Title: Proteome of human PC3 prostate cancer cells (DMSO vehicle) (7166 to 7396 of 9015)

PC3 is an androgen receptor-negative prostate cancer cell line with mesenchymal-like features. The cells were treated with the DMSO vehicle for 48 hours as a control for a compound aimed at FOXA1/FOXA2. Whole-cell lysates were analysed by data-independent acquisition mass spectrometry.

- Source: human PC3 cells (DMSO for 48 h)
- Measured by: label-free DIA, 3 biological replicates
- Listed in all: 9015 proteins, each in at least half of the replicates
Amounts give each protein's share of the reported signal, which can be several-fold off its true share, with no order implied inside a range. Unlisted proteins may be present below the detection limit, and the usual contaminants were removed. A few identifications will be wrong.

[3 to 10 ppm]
- AASDH
- ADCY3
- AHCYL2
- AIRIM
- ANKRD44
- AP3M2
- APBA3
- APOL2
- APPBP2
- ARHGAP19
- ARL14EP
- B3GNT3
- BCAP29
- BCL10
- BMAL1
- BORCS7
- BRWD3
- BTN3A3
- C14orf119
- C15orf39
- C1GALT1C1
- CAMK2B
- CAV2
- CBFA2T2
- CBR4
- CCDC134
- CCDC138
- CCDC88C
- CCP110
- CDC42BPG
- CDK11A
- CDR2
- CEP170B
- CERCAM
- CES2
- CHD9
- CHPF2
- CLOCK
- CLTRN
- CMC1
- CMPK2
- COBL
- CRLF3
- CRY1
- CTDSP1
- CYFIP2
- DDR1
- DGKQ
- DOT1L
- DPH7
- DUSP23
- DYNLT2B
- EBAG9
- EFCAB7
- EIF2AK1
- EOLA1/EOLA2
- EPC1
- ESM1
- ESPL1
- FAAP100
- FADS3
- FAM110A
- FAM185A
- FAM234B
- FBRSL1
- FIRRM
- FKBP11
- FKBP7
- FLVCR1
- GDPGP1
- GEMIN7
- GGPS1
- GNAZ
- GREB1L
- GSTA4
- HERC3
- HOMER1
- HOXB9
- IER2
- IFNAR1
- IFT122
- ING3
- ITFG2
- ITGB2
- KAT2B
- KATNIP
- KCTD18
- KCTD6
- KDM6A
- KIAA0586
- KLHL20
- LAMTOR4
- LMLN
- LRRC28
- LSM10
- LSM11
- MAD2L1BP
- MANBA
- MAP3K3
- MAPK7
- MBD4
- MED28
- MED6
- MED7
- MEIS2
- METTL17
- MME
- MPHOSPH6
- MPZL2
- MSL1
- MSL3
- MTFP1
- MTO1
- N4BP2
- NAGS
- NAT9
- NEDD9
- NEU3
- NFAT5
- NFATC2
- NFKBIL1
- NHEJ1
- NMRK1
- NPAT
- NPHP4
- NPRL2
- NSD1
- NUDT22
- PALM
- PBX1
- PDE10A
- PDE1C
- PEX26
- PGGHG
- PGPEP1
- PIGM
- PIMREG
- PKD2
- PLD6
- PLEKHA1
- PLSCR4
- PLXNA3
- PLXNB1
- POLD4
- POMT1
- PPP2R3B
- PRDM15
- PRKCE
- PRPF40B
- PSRC1
- RAD51AP1
- RADIL
- RANGRF
- RBAK
- RBM47
- RCHY1
- RGS14
- RNF121
- RNF4
- RYBP
- SAMTOR
- SARDH
- SATB2
- SEL1L3
- SFMBT1
- SH3RF3
- SKI
- SLAIN1
- SLC15A4
- SLC23A2
- SLC25A28
- SLC25A38
- SLC25A44
- SLC35B3
- SLU7
- SP110
- SP140L
- SPRY1
- SSH1
- STEAP1
- SUV39H2
- SYNE3
- SZT2
- TBC1D20
- TBC1D22B
- TBCCD1
- TCF19
- TEAD4
- TEC
- TENT2
- TEPSIN
- TIMM17A
- TINAGL1
- TMC7
- TMEM102
- TMEM141
- TMEM260
- TMEM59
- TMTC2
- TOR4A
- TRAF7
- TRIM13
- TRIM7
- TRMT10A
- TSPYL2
- TTC8
- TUBB8
- TULP3
- TXNDC11
- UBN1
- UBXN2B
- UCK1
- UGGT2
- VGLL4
- WDR19
- WDR37
- WEE1
- WIPF3
- YIF1B
- ZBTB45
- ZNF131
- ZNF184
- ZNF507
- ZNF511
- ZNF526
- ZNF646
- ZNF689
- ZNF746
- ZNF827
- ZNF888
- ZSCAN21